**Flavobacterium johnsoniae Fjoh_2133 Dihydrolipoyl dehydrogenase**

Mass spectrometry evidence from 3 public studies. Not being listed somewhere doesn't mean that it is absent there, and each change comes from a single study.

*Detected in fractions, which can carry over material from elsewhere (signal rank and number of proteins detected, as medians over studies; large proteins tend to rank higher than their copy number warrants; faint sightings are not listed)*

* cultured cells, soluble fraction [rank 83 of 2400 (1 study)]
* cultured cells, outer membrane [rank 180 of 1800 (1 study)]
* cultured cells, membranes [rank 200 of 1700 (2 studies, 150 to 250)]
* cultured cells, culture medium [rank 200 of 1200 (1 study)]